**N6,N6-Dimethyladenosine**

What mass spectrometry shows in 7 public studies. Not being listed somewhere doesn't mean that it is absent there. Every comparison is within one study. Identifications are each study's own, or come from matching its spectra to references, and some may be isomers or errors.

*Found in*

  fallopian tube epithelial cells (Homo sapiens)  1 study
  ovarian cancer cells (Homo sapiens)  1 study
  cultured cells (Methanococcus maripaludis)  1 study
  duodenum content (Mus musculus)  1 study
  cecal contents (Mus musculus)  1 study
  cecal contents (Mus musculus with Clostridioides difficile)  1 study
  feces (Mus musculus)  1 study
  blood plasma (Mus musculus)  1 study
  fruit (Phoenix dactylifera)  1 study
  cultured cells (Thermococcus kodakarensis)  1 study
  cultured cells (Thermococcus sp. AM4)  1 study

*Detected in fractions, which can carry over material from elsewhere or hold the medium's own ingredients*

  cultured cells, mRNA-enriched RNA (Thermococcus sp. AM4)  1 study

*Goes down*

  24 h after C. difficile challenge vs before challenge, in cecal content of cefoperazone-treated adult C57BL/6 mice: 4.7x (n=7)
  30 h after C. difficile challenge vs before challenge, in cecal content of cefoperazone-treated adult C57BL/6 mice: 11x (n=7)